# Glyceraldehyde-3-phosphate dehydrogenase (gap), Zymomonas mobilis [P09316]

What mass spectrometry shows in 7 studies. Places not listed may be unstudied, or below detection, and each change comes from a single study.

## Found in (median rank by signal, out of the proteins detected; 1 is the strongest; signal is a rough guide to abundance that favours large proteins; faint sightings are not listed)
- cultured cells | no. 3 of 1500 (7 studies, 1 to 4)

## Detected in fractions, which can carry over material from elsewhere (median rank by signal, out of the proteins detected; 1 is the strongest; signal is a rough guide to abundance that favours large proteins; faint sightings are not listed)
- cultured cells, culture medium | no. 7 of 1200 (1 study)

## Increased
- Zymomonas mobilis ZM4 cultures grown anaerobically | 50% hydrolysate vs minimal medium | 1.5× (n=3)

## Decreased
- Zymomonas mobilis ZM4 cells grown in rich medium with glucose | aerobic vs anaerobic growth, rich medium, growth phase | 1.8× (n=3)
- Zymomonas mobilis ZM4 cells grown in rich medium with glucose | aerobic vs anaerobic growth, rich medium, stationary phase | 1.8× (n=3)